# Bacteroides thetaiotaomicron guaA1, GMP synthase [glutamine-hydrolyzing] 1 [Q89ZV6]

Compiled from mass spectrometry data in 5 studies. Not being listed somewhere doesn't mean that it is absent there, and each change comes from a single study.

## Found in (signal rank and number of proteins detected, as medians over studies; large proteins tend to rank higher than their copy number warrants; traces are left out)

- cultured cells; no. 320 of 1900 (4 studies, 310 to 400)
- cultured cells (Bacteroides thetaiotaomicron with Agathobacter rectalis); no. 340 of 2000 (1 study)

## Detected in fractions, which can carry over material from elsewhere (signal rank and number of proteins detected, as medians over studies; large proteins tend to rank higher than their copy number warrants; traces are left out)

- cultured cells, membranes; no. 320 of 3200 (1 study)

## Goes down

- rokA (glucokinase) deletion vs wild type — whole cells of Bacteroides thetaiotaomicron VPI-5482 — 1.6× (n=5)